Human cytomegalovirus UL76 (Protein UL76)

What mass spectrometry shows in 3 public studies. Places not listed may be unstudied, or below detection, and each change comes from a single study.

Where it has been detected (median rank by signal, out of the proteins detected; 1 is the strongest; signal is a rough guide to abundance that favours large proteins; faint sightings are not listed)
- HFFF-TERT fibroblasts (Homo sapiens with Human betaherpesvirus 5) [#2300 of 7800 (1 study)]
- HFFF2 cells (Homo sapiens with Human betaherpesvirus 5) [#3300 of 6800 (1 study)]
- fibroblasts (Homo sapiens with human cytomegalovirus) [#4100 of 6600 (1 study)]